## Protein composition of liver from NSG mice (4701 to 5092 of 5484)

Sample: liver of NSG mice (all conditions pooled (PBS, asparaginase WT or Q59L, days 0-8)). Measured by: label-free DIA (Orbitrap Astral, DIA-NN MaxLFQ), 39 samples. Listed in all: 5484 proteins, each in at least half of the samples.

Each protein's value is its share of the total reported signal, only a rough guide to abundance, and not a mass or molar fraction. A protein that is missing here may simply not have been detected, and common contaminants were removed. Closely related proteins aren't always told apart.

| gene name | amount (ppm) | detected in |
| --- | --- | --- |
| Thyn1 | 10 | 29/39 |
| Slc7a2 | 10 | 21/39 |
| Rtn3 | 10 | 31/39 |
| Micu2 | 10 | 28/39 |
| Dus2 | 10 | 28/39 |
| Nip7 | 10 | 30/39 |
| Ptbp2 | 10 | 33/39 |
| Elp4 | 10 | 27/39 |
| Slc35d2 | 10 | 27/39 |
| C1qc | 10 | 31/39 |
| Ptprc | 10 | 28/39 |
| Rab13 | 10 | 24/39 |
| Rsrc1 | 10 | 32/39 |
| Hdac11 | 10 | 24/39 |
| Churc1 | 10 | 31/39 |
| Rnf113a2 | 10 | 33/39 |
| Tbc1d13 | 10 | 25/39 |
| Met | 10 | 35/39 |
| Cpne2 | 10 | 27/39 |
| Use1 | 10 | 29/39 |
| Sfxn3 | 10 | 21/39 |
| Mroh1 | 10 | 30/39 |
| Kif1a | 10 | 27/39 |
| Szrd1 | 10 | 29/39 |
| Nvl | 10 | 33/39 |
| Hddc2 | 10 | 23/39 |
| Ahsa2 | 10 | 37/39 |
| Fcn1 | 10 | 33/39 |
| Trappc13 | 10 | 21/39 |
| Irs2 | 10 | 32/39 |
| Adam23 | 10 | 27/39 |
| Ess2 | 10 | 26/39 |
| Casp9 | 10 | 31/39 |
| Pdlim2 | 10 | 28/39 |
| Ehbp1l1 | 10 | 31/39 |
| Map3k20 | 10 | 23/39 |
| Ep400 | 10 | 27/39 |
| Rft1 | 10 | 23/39 |
| Vps72 | 10 | 26/39 |
| Psmg2 | 10 | 26/39 |
| Calcoco1 | 10 | 31/39 |
| Akap7 | 10 | 25/39 |
| Pptc7 | 10 | 23/39 |
| Rp2 | 9.9 | 31/39 |
| Rsrc2 | 9.9 | 20/39 |
| Rbm28 | 9.9 | 29/39 |
| Rbm7 | 9.9 | 33/39 |
| Lpin1 | 9.9 | 33/39 |
| Ndst1 | 9.9 | 24/39 |
| Wdr41 | 9.9 | 28/39 |
| Agap3 | 9.9 | 29/39 |
| Ythdc2 | 9.9 | 23/39 |
| Kalrn | 9.9 | 27/39 |
| Copz2 | 9.9 | 37/39 |
| Podxl | 9.8 | 25/39 |
| Mvb12a | 9.8 | 26/39 |
| Tnpo3 | 9.8 | 23/39 |
| Xpo5 | 9.8 | 31/39 |
| Arhgef18 | 9.8 | 31/39 |
| Stx16 | 9.8 | 32/39 |
| Rassf8 | 9.8 | 27/39 |
| Ddx56 | 9.8 | 36/39 |
| Tp53bp2 | 9.7 | 32/39 |
| Neo1 | 9.7 | 35/39 |
| Tab1 | 9.7 | 24/39 |
| Mcmbp | 9.7 | 27/39 |
| Atxn1 | 9.7 | 29/39 |
| Ppan | 9.7 | 31/39 |
| Zmynd8 | 9.7 | 26/39 |
| Carmil1 | 9.7 | 22/39 |
| Hk3 | 9.7 | 28/39 |
| Pycr2 | 9.7 | 30/39 |
| Arhgap32 | 9.7 | 28/39 |
| Tbc1d24 | 9.6 | 25/39 |
| Ints6 | 9.6 | 33/39 |
| Grpel2 | 9.6 | 31/39 |
| Mcm4 | 9.6 | 22/39 |
| Dab2ip | 9.6 | 30/39 |
| Ndufaf5 | 9.6 | 32/39 |
| Ppcdc | 9.6 | 37/39 |
| Nsd3 | 9.6 | 35/39 |
| Fcsk | 9.6 | 30/39 |
| Tbl1xr1 | 9.6 | 36/39 |
| Mfsd3 | 9.6 | 25/39 |
| Ddx24 | 9.6 | 33/39 |
| Nub1 | 9.6 | 35/39 |
| Hspa12b | 9.6 | 23/39 |
| Sdhaf1 | 9.6 | 31/39 |
| Necab1 | 9.6 | 23/39 |
| Wwp2 | 9.6 | 34/39 |
| Jmy | 9.6 | 26/39 |
| Ahdc1 | 9.6 | 29/39 |
| Vma12 | 9.6 | 21/39 |
| Mindy2 | 9.5 | 26/39 |
| Secisbp2l | 9.5 | 33/39 |
| Selenof | 9.5 | 20/39 |
| Tmem106b | 9.5 | 37/39 |
| Rmnd5a | 9.5 | 29/39 |
| Ipo9 | 9.5 | 26/39 |
| R3hdm2 | 9.5 | 33/39 |
| Nol8 | 9.5 | 34/39 |
| Gtf3c5 | 9.4 | 31/39 |
| Rfc1 | 9.4 | 28/39 |
| TCAIM | 9.4 | 38/39 |
| Gmpr2 | 9.4 | 23/39 |
| Dipk2a | 9.4 | 24/39 |
| Ncoa3 | 9.4 | 31/39 |
| Dvl1 | 9.4 | 24/39 |
| Bnip3l | 9.4 | 23/39 |
| Uxt | 9.4 | 33/39 |
| Tm9sf3 | 9.3 | 24/39 |
| Trmt112 | 9.3 | 27/39 |
| Nup85 | 9.3 | 23/39 |
| Tmem102 | 9.3 | 32/39 |
| Ppp1r37 | 9.3 | 35/39 |
| Map3k11 | 9.3 | 20/39 |
| Gtf2e1 | 9.3 | 24/39 |
| Zdbf2 | 9.3 | 25/39 |
| Hbq1b | 9.3 | 24/39 |
| Smtn | 9.3 | 22/39 |
| Abhd16a | 9.3 | 21/39 |
| Cyb5d2 | 9.3 | 25/39 |
| Nup42 | 9.2 | 31/39 |
| Ankrd28 | 9.2 | 25/39 |
| Dlc1 | 9.2 | 32/39 |
| Phf2 | 9.2 | 26/39 |
| Meaf6 | 9.2 | 26/39 |
| Atp9a | 9.1 | 24/39 |
| Maged1 | 9.1 | 28/39 |
| Itpkb | 9.1 | 34/39 |
| Dhx57 | 9.1 | 24/39 |
| Pou2f1 | 9.1 | 35/39 |
| Hdac4 | 9.1 | 29/39 |
| Wdr3 | 9.1 | 26/39 |
| Mtrf1l | 9.1 | 26/39 |
| Rhbdd1 | 9 | 25/39 |
| Cog8 | 9 | 25/39 |
| Rictor | 9 | 30/39 |
| Brd8 | 9 | 29/39 |
| Ubxn6 | 9 | 30/39 |
| Ilkap | 9 | 35/39 |
| Nup160 | 9 | 26/39 |
| Zw10 | 9 | 31/39 |
| Fbxo38 | 9 | 29/39 |
| Tarbp2 | 9 | 33/39 |
| Gtf3c3 | 9 | 28/39 |
| Dennd5b | 9 | 30/39 |
| Brd2 | 8.9 | 34/39 |
| Llph | 8.9 | 27/39 |
| Niban2 | 8.9 | 23/39 |
| Slc3a1 | 8.9 | 26/39 |
| Tnfaip2 | 8.9 | 23/39 |
| Tnip1 | 8.9 | 25/39 |
| Tab2 | 8.9 | 27/39 |
| Vps37b | 8.9 | 31/39 |
| Alg3 | 8.9 | 24/39 |
| Itgal | 8.9 | 23/39 |
| Mapkap1 | 8.9 | 27/39 |
| Pard3b | 8.9 | 32/39 |
| Cdc123 | 8.9 | 33/39 |
| Otulin | 8.8 | 28/39 |
| Erlec1 | 8.8 | 31/39 |
| Nfkbib | 8.8 | 28/39 |
| Smug1 | 8.8 | 25/39 |
| Selenoh | 8.8 | 35/39 |
| Git1 | 8.8 | 24/39 |
| Gpc4 | 8.8 | 21/39 |
| Slc38a10 | 8.8 | 25/39 |
| Msto1 | 8.8 | 27/39 |
| Virma | 8.8 | 27/39 |
| Aven | 8.8 | 31/39 |
| Srbd1 | 8.8 | 25/39 |
| Wapl | 8.8 | 30/39 |
| Ankrd46 | 8.8 | 20/39 |
| Lrrc8a | 8.8 | 22/39 |
| Xrcc4 | 8.8 | 28/39 |
| Gabarapl2 | 8.7 | 29/39 |
| Tsen54 | 8.7 | 29/39 |
| Rnf31 | 8.7 | 29/39 |
| Znf318 | 8.7 | 32/39 |
| Slc25a27 | 8.7 | 20/39 |
| Tsr1 | 8.7 | 29/39 |
| Bet1 | 8.7 | 26/39 |
| Tmed1 | 8.6 | 28/39 |
| Ubp1 | 8.6 | 28/39 |
| Pex13 | 8.6 | 30/39 |
| Itgb2 | 8.6 | 26/39 |
| Nbr1 | 8.6 | 33/39 |
| Nt5dc1 | 8.6 | 24/39 |
| Nmd3 | 8.6 | 22/39 |
| Ammecr1 | 8.6 | 25/39 |
| Agpat5 | 8.6 | 27/39 |
| Bltp3a | 8.6 | 36/39 |
| Cd300lg | 8.6 | 25/39 |
| Wdr46 | 8.6 | 29/39 |
| Mta1 | 8.5 | 26/39 |
| Mmrn1 | 8.5 | 28/39 |
| Smim12 | 8.5 | 30/39 |
| IntS13 | 8.5 | 28/39 |
| Nrp1 | 8.5 | 20/39 |
| Inpp5a | 8.5 | 22/39 |
| Sec62 | 8.5 | 29/39 |
| Srebf1 | 8.5 | 25/39 |
| Morc3 | 8.4 | 25/39 |
| Ralgapb | 8.4 | 27/39 |
| Rbm19 | 8.4 | 36/39 |
| Uckl1 | 8.4 | 22/39 |
| Fgd4 | 8.4 | 29/39 |
| Pex26 | 8.4 | 29/39 |
| Cdkal1 | 8.4 | 25/39 |
| Hs6st1 | 8.4 | 23/39 |
| Vps50 | 8.4 | 21/39 |
| Fgl1 | 8.4 | 26/39 |
| Sgk2 | 8.4 | 26/39 |
| Smchd1 | 8.4 | 27/39 |
| Scyl3 | 8.3 | 31/39 |
| Egln1 | 8.3 | 25/39 |
| Ubac2 | 8.3 | 24/39 |
| Rps6kb1 | 8.3 | 22/39 |
| Cdk6 | 8.3 | 25/39 |
| Patl1 | 8.3 | 26/39 |
| Dnaaf5 | 8.3 | 27/39 |
| Armh3 | 8.3 | 21/39 |
| Rint1 | 8.3 | 25/39 |
| Rnf141 | 8.3 | 21/39 |
| Timm23 | 8.3 | 22/39 |
| Sumo3 | 8.3 | 36/39 |
| Cdk12 | 8.2 | 28/39 |
| Srek1 | 8.2 | 33/39 |
| Was | 8.2 | 30/39 |
| Bloc1s6 | 8.2 | 36/39 |
| Las1l | 8.2 | 26/39 |
| Fen1 | 8.2 | 29/39 |
| Atg2a | 8.2 | 31/39 |
| Ube2l6 | 8.2 | 24/39 |
| Unk | 8.2 | 24/39 |
| Mapk12 | 8.2 | 26/39 |
| Dgkz | 8.2 | 30/39 |
| Herc1 | 8.2 | 25/39 |
| Dmxl1 | 8.1 | 22/39 |
| Vrk1 | 8.1 | 24/39 |
| H2bu2 | 8.1 | 25/39 |
| Ehbp1 | 8.1 | 30/39 |
| Tbc1d23 | 8.1 | 21/39 |
| Tdg | 8.1 | 24/39 |
| Atg2b | 8.1 | 30/39 |
| Khnyn | 8.1 | 33/39 |
| Opa3 | 8.1 | 23/39 |
| Raver1 | 8.1 | 23/39 |
| Sh3bp1 | 8.1 | 27/39 |
| Pabir1 | 8.1 | 27/39 |
| Nhlrc1 | 8 | 29/39 |
| Smarcal1 | 8 | 29/39 |
| Glmn | 8 | 25/39 |
| Lbp | 8 | 24/39 |
| Gpr107 | 8 | 26/39 |
| St6gal1 | 8 | 32/39 |
| 2310061I04Rik | 8 | 27/39 |
| Paxbp1 | 8 | 29/39 |
| Ankrd44 | 8 | 26/39 |
| Ell | 8 | 31/39 |
| Rimoc1 | 7.9 | 25/39 |
| Pfkp | 7.9 | 20/39 |
| Ythdc1 | 7.9 | 27/39 |
| Sgsh | 7.9 | 26/39 |
| Proc | 7.9 | 31/39 |
| Zfpm1 | 7.9 | 37/39 |
| Xiap | 7.9 | 24/39 |
| Rapgef2 | 7.9 | 22/39 |
| Nmrk1 | 7.9 | 24/39 |
| Cebpz | 7.8 | 28/39 |
| Gdpgp1 | 7.8 | 21/39 |
| Syk | 7.8 | 25/39 |
| Q9CWB7 | 7.8 | 30/39 |
| Uprt | 7.8 | 29/39 |
| Zftraf1 | 7.8 | 34/39 |
| Zfp512b | 7.8 | 33/39 |
| Lzts3 | 7.8 | 26/39 |
| Camsap2 | 7.8 | 33/39 |
| Tdp2 | 7.8 | 27/39 |
| Lysmd1 | 7.8 | 29/39 |
| Ube2e2 | 7.8 | 20/39 |
| Rnf123 | 7.8 | 22/39 |
| Itpk1 | 7.8 | 32/39 |
| Ogfod3 | 7.7 | 21/39 |
| Chd8 | 7.7 | 22/39 |
| Med1 | 7.7 | 23/39 |
| Dlg3 | 7.7 | 30/39 |
| Abca3 | 7.7 | 23/39 |
| Taf4 | 7.7 | 33/39 |
| Gse1 | 7.7 | 34/39 |
| Arhgef15 | 7.7 | 22/39 |
| Mre11 | 7.7 | 28/39 |
| Micu1 | 7.7 | 34/39 |
| Samd4b | 7.7 | 23/39 |
| Klf3 | 7.7 | 26/39 |
| Dmap1 | 7.7 | 26/39 |
| Mrpl48 | 7.7 | 30/39 |
| Nkap | 7.6 | 32/39 |
| Riok2 | 7.6 | 27/39 |
| Khdrbs3 | 7.6 | 22/39 |
| Mast3 | 7.6 | 22/39 |
| Alas1 | 7.6 | 24/39 |
| Pofut2 | 7.6 | 26/39 |
| Rfc4 | 7.6 | 26/39 |
| Rcbtb2 | 7.6 | 27/39 |
| Impact | 7.6 | 31/39 |
| Stag1 | 7.6 | 26/39 |
| Specc1 | 7.6 | 27/39 |
| Yod1 | 7.6 | 25/39 |
| Ccdc28a | 7.6 | 24/39 |
| Dennd6a | 7.6 | 20/39 |
| Lpl | 7.6 | 26/39 |
| Ercc3 | 7.5 | 30/39 |
| Tsen34 | 7.5 | 24/39 |
| Vps52 | 7.5 | 23/39 |
| Rsf1 | 7.5 | 33/39 |
| Steep1 | 7.5 | 35/39 |
| Mbd3 | 7.5 | 24/39 |
| Pex11b | 7.5 | 32/39 |
| Dnajc15 | 7.5 | 23/39 |
| Tcf20 | 7.5 | 31/39 |
| Ddx28 | 7.5 | 33/39 |
| Hdac5 | 7.5 | 22/39 |
| Nop14 | 7.5 | 26/39 |
| Apobr | 7.5 | 30/39 |
| Slc35a1 | 7.4 | 29/39 |
| Rabgap1l | 7.4 | 27/39 |
| Ints11 | 7.4 | 28/39 |
| Dhx37 | 7.4 | 28/39 |
| Cdk4 | 7.4 | 28/39 |
| Creb3l3 | 7.4 | 28/39 |
| Tjap1 | 7.4 | 30/39 |
| Ranbp9 | 7.4 | 22/39 |
| Diaph3 | 7.4 | 24/39 |
| Rrp12 | 7.4 | 23/39 |
| Nos1ap | 7.3 | 25/39 |
| Esf1 | 7.3 | 30/39 |
| Exosc6 | 7.3 | 33/39 |
| Trmt61a | 7.3 | 22/39 |
| Tgtp2/Tgtp1 | 7.3 | 25/39 |
| Jmjd1c | 7.3 | 35/39 |
| C1qtnf9 | 7.3 | 21/39 |
| Selenom | 7.3 | 26/39 |
| Mrtfa | 7.3 | 28/39 |
| Ccnt1 | 7.3 | 30/39 |
| Heatr5a | 7.3 | 23/39 |
| Mgrn1 | 7.3 | 27/39 |
| Ubr3 | 7.3 | 27/39 |
| Pogz | 7.3 | 26/39 |
| Apba3 | 7.3 | 26/39 |
| Tmem65 | 7.3 | 23/39 |
| Fibp | 7.3 | 23/39 |
| Emc3 | 7.2 | 28/39 |
| Mtrf1 | 7.2 | 24/39 |
| Fchsd2 | 7.2 | 28/39 |
| Kin | 7.2 | 33/39 |
| Cnot7 | 7.2 | 25/39 |
| Tada3 | 7.2 | 28/39 |
| Trim47 | 7.2 | 23/39 |
| Heatr5b | 7.2 | 27/39 |
| Plxnd1 | 7.2 | 26/39 |
| Phc3 | 7.2 | 21/39 |
| Dvl2 | 7.2 | 23/39 |
| Dph7 | 7.2 | 25/39 |
| Rhoa | 7.2 | 20/39 |
| Stag2 | 7.2 | 23/39 |
| Ep300 | 7.1 | 27/39 |
| Cox20 | 7.1 | 25/39 |
| Ggt6 | 7.1 | 26/39 |
| Stard4 | 7.1 | 25/39 |
| P3h1 | 7.1 | 23/39 |
| Pcsk6 | 7.1 | 24/39 |
| Rasa3 | 7.1 | 23/39 |
| Utp18 | 7 | 23/39 |
| Parvb | 7 | 23/39 |
| Mdc1 | 7 | 24/39 |
| Nbn | 7 | 24/39 |
| Pbrm1 | 7 | 21/39 |
| Zbtb7a | 7 | 28/39 |
| Abcc4 | 7 | 23/39 |
| Nars2 | 7 | 23/39 |
| Krr1 | 7 | 22/39 |
| Ppp1r11 | 7 | 25/39 |
| Prdm2 | 6.9 | 23/39 |
| Prg4 | 6.9 | 21/39 |
| Rab12 | 6.9 | 22/39 |
| Nol6 | 6.9 | 27/39 |
| Cep131 | 6.9 | 31/39 |
| Dgkq | 6.9 | 29/39 |
| Slc12a9 | 6.9 | 24/39 |
| Hemk2 | 6.9 | 25/39 |